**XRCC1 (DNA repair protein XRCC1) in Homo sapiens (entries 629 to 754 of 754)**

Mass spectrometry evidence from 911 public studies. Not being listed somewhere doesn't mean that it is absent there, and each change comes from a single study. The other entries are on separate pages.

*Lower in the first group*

* palbociclib 6 days vs 2 days, in human RPE1 cells arrested in G1 with palbociclib: 1.5-fold (n=3)
* SW620 vs SW480 cells, in human SW620 colorectal adenocarcinoma cells vs human SW480 colorectal adenocarcinoma cells: 1.5-fold (n=3)
* PMA-differentiated M0 macrophages vs undifferentiated THP-1 monocytes, in PMA-differentiated human THP-1 macrophages vs human THP-1 cells: 1.6-fold (n=3)
* temozolomide for 6 days vs untreated, in human U251 glioblastoma cells under continuous temozolomide treatment: 1.8-fold (n=5)
* temozolomide for 10 days vs untreated, in human U251 glioblastoma cells under continuous temozolomide treatment: 1.5-fold (n=5)
* TBXT-inhibiting DARPin D4 vs control DARPin E3_5, both with non-targeting sgRNA, in human UM-Chor1 chordoma cells expressing Cas9: 1.7-fold (n=3)
* TBXT-inhibiting DARPin D4 vs control DARPin E3_5, both with IGFBP3 knockout, in human UM-Chor1 chordoma cells expressing Cas9: 1.7-fold (n=3)
* reconditioning with whole blood vs decellularized, in tissue-engineered human veins: 1.5-fold (n=15)
* aging vs control, in human WI-38 fibroblast cells: 2.8-fold

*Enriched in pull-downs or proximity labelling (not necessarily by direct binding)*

* ARNTL pull-down vs IgG, enzalutamide-resistant 42D cells, in RIME pull-downs from human 42D enzalutamide-resistant prostate cancer cells: 2.8-fold (n=4)
* TCL1A antibody pull-down vs IgG isotype control, in immunoprecipitates from human chronic lymphocytic leukemia cells vs immunoprecipitates from human B-cell lysates: quantified only in CLL TCL1A IP (n=3)
* SRBD1-HA pull-down vs parental cells without HA tag, in anti-HA pull-downs from formaldehyde-crosslinked human HAP1 cells: 2.2-fold (n=4)
* EdU-biotin nascent DNA pull-down vs no biotin-azide control, in nascent DNA iPOND pull-downs from human HCT116 cells: quantified only in untreated (n=3)
* EHMT2-BirA*Flag pull-down vs BirA*Flag alone, in streptavidin pull-downs from human HEK293 cells: 5.8-fold (n=3)
* anti-CCT3 IP vs mock IgG IP, nuclear fraction, in pull-downs from the nuclear fraction of DSP-crosslinked human HEK293-F cells: quantified only in nucleus CCT3 (n=4)
* ZBTB11-GFP pull-down vs GFP alone, in anti-GFP chromatin pull-downs from human HEK293T cells with doxycycline-induced GFP-tagged protein: quantified only in ZBTB11-GFP (n=2)
* 3xFLAG-DIDO2 pull-down vs empty vector, in anti-FLAG pull-downs from human HEK293T cells transiently transfected with 3xFLAG constructs: quantified only in DIDO2 (n=3)
* 3xFLAG-DIDO3 pull-down vs empty vector, in anti-FLAG pull-downs from human HEK293T cells transiently transfected with 3xFLAG constructs: quantified only in DIDO3 (n=3)
* nucleosome pull-down vs empty beads, in streptavidin-bead pull-downs from human HEK293T cell lysate: 40-fold (n=3)
* chromatosome (unmodified H1.2) pull-down vs empty beads, in streptavidin-bead pull-downs from human HEK293T cell lysate: 30-fold (n=3)
* Af1521 beads vs empty beads, with wild-type PARP14 expressed, in Af1521 macrodomain pull-downs from human HEK293T cells expressing YFP-PARP14 vs empty control-bead pull-downs from human HEK293T cells expressing YFP-PARP14: 2.4-fold (n=5, technical repeats)
* Af1521 beads vs empty beads, with macrodomain 1 mutant PARP14 expressed, in Af1521 macrodomain pull-downs from human HEK293T cells expressing YFP-PARP14 vs empty control-bead pull-downs from human HEK293T cells expressing YFP-PARP14: 2.8-fold (n=5, technical repeats)
* induced MC089-FLAG pull-down vs empty vector pull-down, in anti-FLAG pull-downs from human HEK293T cells: 3.1-fold (n=4)
* APEX2-lamin A fusion vs free APEX2, in streptavidin pull-downs of biotinylated proteins from live human HEK293T cells expressing APEX2 constructs: 2.5-fold (n=4)
* double-stranded DNA oligomer 033 pull-down vs beads only, in lysates of interferon-treated, differentiated HBV-replicating HepG2H1.3 cells, pulled down with streptavidin beads: quantified only in dsDNA 033 (n=4)
* PCAT19 antisense oligonucleotide pull-down vs scrambled oligonucleotide control, in antisense-oligonucleotide pull-downs from UV-crosslinked human umbilical vein endothelial cell (HUVEC) lysate: 5.5-fold (n=6)
* MBD3-3xFLAG pull-down vs untagged control pull-down, in anti-FLAG pull-downs from nuclear extract of human induced pluripotent stem cells: quantified only in MBD3-FLAG (n=3)
* ERα-Flag BAR without doxycycline vs with doxycycline (ERα-Flag silenced), in anti-Flag BAR pull-downs from human MCF7-Tet-Off cells with inducible ERα-Flag: 3.6-fold (n=3)
* TRIM24 pull-down vs IgG, in RIME pull-downs from human MCF-7 cells: quantified only in MCF-7 TRIM24 (n=4)
* NDP52 IP vs control IP, both irradiated, in human Group 3 medulloblastoma cells: 2.3-fold (n=3)
* JUN IP in DMSO-treated cells vs JUN IP in JUN-knockout cells, in anti-JUN immunoprecipitates from nuclear extracts of human SAOS-2 cells: quantified only in DMSO IP (n=4)
* SMANTIS pulldown in NTC cells vs SMANTIS knockout cells, in SMANTIS antisense-oligonucleotide pull-downs from UV-crosslinked human THP-1 monocytic cells: 44-fold (n=4)
* PARP1-GFP pull-down vs GFP alone, unirradiated, in anti-GFP pull-downs from human U2OS (FRT) cells expressing GFP-tagged proteins: quantified only in PARP1 (n=4)
* TurboID-RPA2 dark vs TurboID-mCherry-Cry2 control, in streptavidin pull-downs of biotinylated proteins from human U-2 OS cells expressing TurboID-RPA2-mCherry-Cry2 vs streptavidin pull-downs of biotinylated proteins from human U-2 OS cells expressing TurboID-mCherry-Cry2: 2.3-fold (n=6, technical repeats)
* GFP-TPX2 pull-down vs GFP alone, in anti-GFP pull-downs from human U2OS cells: quantified only in GFP-TPX2 (n=3)
* ARID1A antibody pull-down vs IgG control, in anti-ARID1A co-immunoprecipitations from human UROtsa urothelial cells: 2.3-fold (n=3)

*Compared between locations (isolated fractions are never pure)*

* blood outgrowth endothelial cells vs umbilical vein endothelial cells, both untreated, in Homo sapiens: 2-fold lower (n=3)
* nucleus vs cytosol, resting cells, in Homo sapiens CD4+ T cells: 2.1-fold higher (n=3)
* nucleus vs cytoplasm in mock-infected cells, in Homo sapiens cultured cells: 13-fold higher (n=4)
* fibroblasts vs iPSCs, in Homo sapiens: 1.7-fold lower (n=3)
* nuclear vs cytoplasmic fraction, mock-infected, in Homo sapiens foreskin fibroblasts: 4.1-fold higher (n=3)
* nuclear fraction vs cytoplasmic fraction, in Homo sapiens HEK293F cells: 3.9-fold higher (n=4)
* HT-29 cells vs iPSCs, in Homo sapiens: 1.4-fold higher (n=3)
* Huh-7 Lunet hepatoma cells vs HEK293 cells, in Homo sapiens: 1.6-fold higher (n=4)
* HUVECs vs iPSCs, in Homo sapiens: 2.8-fold lower (n=3)
* neurites vs somata, wild-type ZNF804A, in Homo sapiens iPSC-derived cortical neurons: 2.4-fold lower (n=5)
* KURAMOCHI vs OVSAHO cells, in Homo sapiens: 1.7-fold higher (n=6)
* KURAMOCHI vs NIHOVCAR3 cells, in Homo sapiens: 1.7-fold higher (n=6)
* CD44-negative GLAST-negative oligodendrocyte-like cells vs CD44-positive GLAST-positive astrocyte-like cells, in sorted cells of the IDH1-mutant astrocytoma-derived line LGG275 after growth factor withdrawal: 2.2-fold higher (n=3)
* MCF-7 vs HEK293 cells, in Homo sapiens: 1.9-fold lower (n=3)
* MoVes vs small EVs, in extracellular vesicles from human MDA-MB-231 breast cancer cells: 5.7-fold lower (n=3)
* nucleus vs whole cell input, in human neural stem cells: 3.8-fold higher (n=4)
* nucleus vs cytosol, in human neural stem cells: 6.1-fold higher (n=4)
* RKO cells vs iPSCs, in Homo sapiens: 2-fold lower (n=3)
* whole adipose tissue vs stromal vascular fraction, in Homo sapiens: 1.9-fold lower (n=7)

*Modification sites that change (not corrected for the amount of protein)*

* K169 acetylation (P18887): MS-275 (3 µM, 24 h) vs untreated, in human HAP1 cells: 1.4-fold higher (n=3)
* K169 acetylation (P18887): KANSL2 knockout vs wild type, in human JJN3 multiple myeloma cells: 1.9-fold lower (n=4)
* S101 and/or S103 phosphorylation (P18887): differentiated adipocytes (solvent) vs preadipocytes, in differentiated human SGBS adipocytes at day 12 vs human SGBS preadipocytes: 5.9-fold higher (n=4)
* S140 phosphorylation (P18887): 10% serum (10 min) vs untreated, in human DLD-1 cells: 19-fold higher (n=4)
* S226 phosphorylation (P18887): hypoxia and glucose deprivation vs normoxia and glucose-replete, in human 5637 bladder cancer cells: 1.7-fold lower (n=3)
* S226 phosphorylation (P18887): orthochromatic stage vs polychromatophilic stage, in FACS-sorted erythroid cells from in vitro differentiation of human CD34+ hematopoietic stem and progenitor cells: 5.4-fold lower (n=4)
* S226 phosphorylation (P18887): Salmonella infection (30 min) vs uninfected, in human HCT116 cells: 1.8-fold lower (n=3)
* S226 phosphorylation (P18887): Salmonella infection (2 h) vs uninfected, in human HCT116 cells: 2.1-fold lower (n=3)
* S226 phosphorylation (P18887): cisplatin for 24 h vs untreated, V5 control cells, in human OVCAR5 ovarian cancer cells: 2-fold higher (n=4)
* S226 phosphorylation (P18887): cisplatin for 24 h vs untreated, V5-CT45 cells, in human OVCAR5 ovarian cancer cells: 2.7-fold higher (n=4)
* S226 phosphorylation (P18887): 10 µM ALGERNON (72 h) vs untreated, in human U251 glioblastoma cells: 3-fold higher (n=4)
* S236 phosphorylation (P18887): USP7 inhibitor (2 h) vs untreated, in human retinal pigment epithelial cells: 1.6-fold lower (n=3)
* S241 phosphorylation (P18887): hypoxia and glucose deprivation vs normoxia and glucose-replete, in human 5637 bladder cancer cells: 2.7-fold lower (n=3)
* S241 phosphorylation (P18887): MitoQ vs untreated, in human BE(2)-C MYCN-amplified neuroblastoma cells: 3.5-fold lower (n=3)
* S241 phosphorylation (P18887): 30 min anti-IgM stimulation vs unstimulated, both with DMSO solvent, in human BL-2 Burkitt lymphoma cells: 2.5-fold lower (n=2)
* S241 phosphorylation (P18887): MRTX1257 (24 h) vs DMSO, in human NCI-H358 lung cancer cells: 1.9-fold lower (n=4)
* S241 phosphorylation (P18887): Salmonella infection (30 min) vs uninfected, in human HCT116 cells: 2.6-fold lower (n=3)
* S241 phosphorylation (P18887): Salmonella infection (2 h) vs uninfected, in human HCT116 cells: 1.8-fold lower (n=3)
* S241 phosphorylation (P18887): MRTX1257 (24 h) vs DMSO, in human MIA PaCa-2 pancreatic cancer cells: 2.1-fold lower (n=4)
* S241 phosphorylation (P18887): vvDD-IL2 vaccinia virus infection vs mock, in human PANC-1 pancreatic carcinoma cells: 2.2-fold lower (n=4)
* S241 phosphorylation (P18887): USP7 inhibitor (2 h) vs untreated, in human retinal pigment epithelial cells: 1.6-fold lower (n=3)
* S241 phosphorylation (P18887): USP7 inhibitor (4 h) vs untreated, in human retinal pigment epithelial cells: 1.4-fold lower (n=2)
* S241 phosphorylation (P18887): DYRK1B-SFB overexpression (doxycycline, 36 h) vs DYRK1B control line, in human RPE1 epithelial cells: 3.2-fold lower (n=2)
* S241 phosphorylation (P18887): DYRK1A(WT)-SFB overexpression vs parental, in human RPE-1 retinal pigment epithelial cells: 3.8-fold lower (n=4)
* S241 phosphorylation (P18887): kinase-dead DYRK1A(K188R)-SFB vs wild-type DYRK1A-SFB overexpression, in human RPE-1 retinal pigment epithelial cells: 3.4-fold higher (n=4)
* S241 phosphorylation (P18887): SCF (30 min) vs untreated, in human skin-derived mast cells cultured from skin: 2-fold lower (n=3)
* S241 phosphorylation (P18887): SCF (30 min) vs untreated, in human skin-derived mast cells cultured from foreskin tissue: 2-fold lower (n=3)
* S241 phosphorylation (P18887): 8 days vs 0 min of differentiation, in human pluripotent stem cells differentiating into cerebral organoids: 1.5-fold lower (n=4)
* S241 phosphorylation (P18887): lipid-tethered Siglec-9 glycopolypeptide vs vehicle, both with LPS for 5 min, in CMAS knockout THP-1 macrophages stimulated with LPS: 1.6-fold lower (n=3)
* S241 phosphorylation (P18887): 10 µM L41 (72 h) vs untreated, in human U251 glioblastoma cells: 1.8-fold higher (n=4)
* S241 phosphorylation (P18887): 10 µM ALGERNON (72 h) vs untreated, in human U251 glioblastoma cells: 1.7-fold higher (n=4)
* S259 phosphorylation (P18887): 4 days vs 0 min of differentiation, in human pluripotent stem cells differentiating into cerebral organoids: 1.4-fold lower (n=4)
* S259 phosphorylation (P18887): 8 days vs 0 min of differentiation, in human pluripotent stem cells differentiating into cerebral organoids: 1.5-fold lower (n=4)
* S266 phosphorylation (P18887): hypoxia and glucose deprivation vs normoxia and glucose-replete, in human 5637 bladder cancer cells: 1.7-fold lower (n=3)
* S266 phosphorylation (P18887): 10% serum (10 min) vs untreated, in human cardiac myocytes (HCM) in culture: 2.8-fold higher (n=4)
* S266 phosphorylation (P18887): Salmonella infection (30 min) vs uninfected, in human HCT116 cells: 2.2-fold higher (n=3)
* S266 phosphorylation (P18887): Salmonella infection for 2 h vs 30 min, in human HCT116 cells: 2.1-fold lower (n=3)
* S266 phosphorylation (P18887): monkeypox virus infection (12 h) vs mock, in human foreskin fibroblast HFF-1 cells: 4.2-fold lower (n=5)
* S266 phosphorylation (P18887): monkeypox virus infection (24 h) vs mock, in human foreskin fibroblast HFF-1 cells: quantified only in mock 24 h (n=5)
* S266 phosphorylation (P18887): MRTX1257 (24 h) vs DMSO, in human MIA PaCa-2 pancreatic cancer cells: 1.4-fold lower (n=4)
* S266 phosphorylation (P18887): cisplatin for 24 h vs untreated, V5-CT45 cells, in human OVCAR5 ovarian cancer cells: 2.2-fold higher (n=4)
* S266 phosphorylation (P18887): brigatinib (2.5 µM, 24 h) vs untreated, in human OVCAR-8 ovarian cancer cells: 1.4-fold higher (n=3)
* S266 phosphorylation (P18887): vvDD-IL2 vaccinia virus infection vs mock, in human PANC-1 pancreatic carcinoma cells: 1.4-fold lower (n=4)
* S266 phosphorylation (P18887): SCF (8 min) vs untreated, in human skin-derived mast cells cultured from skin: 1.8-fold higher (n=3)
* S266 phosphorylation (P18887): SCF (30 min) vs untreated, in human skin-derived mast cells cultured from skin: 2.7-fold higher (n=3)
* S266 phosphorylation (P18887): SCF (8 min) vs untreated, in human skin-derived mast cells cultured from foreskin tissue: 1.8-fold higher (n=3)
* S266 phosphorylation (P18887): SCF (30 min) vs untreated, in human skin-derived mast cells cultured from foreskin tissue: 2.7-fold higher (n=3)
* S266 phosphorylation (P18887): LB-100 (4 µM, 12 h) vs untreated, in human SW-480 colorectal adenocarcinoma cells: 1.6-fold higher (n=4)
* S266 phosphorylation (P18887): lipid-tethered Siglec-9 glycopolypeptide vs vehicle, both with LPS for 5 min, in CMAS knockout THP-1 macrophages stimulated with LPS: 2.1-fold higher (n=3)
* S266 phosphorylation (P18887): 10 µM L41 (72 h) vs untreated, in human U251 glioblastoma cells: 1.5-fold higher (n=4)
* S266 phosphorylation (P18887): 10 µM ALGERNON (72 h) vs untreated, in human U251 glioblastoma cells: 1.8-fold higher (n=4)
* S268 phosphorylation (P18887): 4 days vs 0 min of differentiation, in human pluripotent stem cells differentiating into cerebral organoids: 1.4-fold lower (n=4)
* S268 phosphorylation (P18887): 8 days vs 0 min of differentiation, in human pluripotent stem cells differentiating into cerebral organoids: 1.5-fold lower (n=4)
* S446 phosphorylation (P18887): 4 days vs 0 min of differentiation, in human pluripotent stem cells differentiating into cerebral organoids: 1.4-fold higher (n=4)
* S446 phosphorylation (P18887): 8 days vs 0 min of differentiation, in human pluripotent stem cells differentiating into cerebral organoids: 1.3-fold higher (n=4)
* S447 phosphorylation (P18887): brigatinib (2.5 µM, 24 h) vs untreated, in human OVCAR-8 ovarian cancer cells: 1.5-fold higher (n=3)
* T257 phosphorylation (P18887): hypoxia and glucose deprivation vs normoxia and glucose-replete, in human 5637 bladder cancer cells: 4.2-fold lower (n=3)
* T257 phosphorylation (P18887): 10% serum (10 min) vs untreated, in human HaCaT cells: 2-fold lower (n=4)
* T257 phosphorylation (P18887): Salmonella infection (30 min) vs uninfected, in human HCT116 cells: 2.7-fold lower (n=3)
* T257 phosphorylation (P18887): Salmonella infection (2 h) vs uninfected, in human HCT116 cells: 4.4-fold lower (n=3)
* T257 phosphorylation (P18887): Salmonella infection for 2 h vs 30 min, in human HCT116 cells: 1.8-fold lower (n=3)
* T257 phosphorylation (P18887): monkeypox virus infection (12 h) vs mock, in human foreskin fibroblast HFF-1 cells: 4.2-fold lower (n=5)
* T257 phosphorylation (P18887): monkeypox virus infection (24 h) vs mock, in human foreskin fibroblast HFF-1 cells: quantified only in mock 24 h (n=5)
* T257 phosphorylation (P18887): cisplatin for 24 h vs untreated, V5-CT45 cells, in human OVCAR5 ovarian cancer cells: 6-fold higher (n=4)
* T257 phosphorylation (P18887): LB-100 (4 µM, 12 h) vs untreated, in human SW-480 colorectal adenocarcinoma cells: 2.3-fold higher (n=4)
* T257 phosphorylation (P18887): 10 µM L41 (72 h) vs untreated, in human U251 glioblastoma cells: 1.6-fold higher (n=4)
* T257 phosphorylation (P18887): 10 µM ALGERNON (72 h) vs untreated, in human U251 glioblastoma cells: 1.9-fold higher (n=4)
* T453 phosphorylation (P18887): MRTX1257 (24 h) vs DMSO, in human MIA PaCa-2 pancreatic cancer cells: 1.9-fold higher (n=4)
* T453 phosphorylation (P18887): LB-100 (4 µM, 12 h) vs untreated, in human SW-480 colorectal adenocarcinoma cells: 1.7-fold lower (n=4)
* T453 phosphorylation (P18887): 10 µM ALGERNON (72 h) vs untreated, in human U251 glioblastoma cells: 2.1-fold lower (n=4)
* Y211 phosphorylation (P18887): 10% serum (10 min) vs untreated, in human BT-474 cells: 15-fold higher (n=4)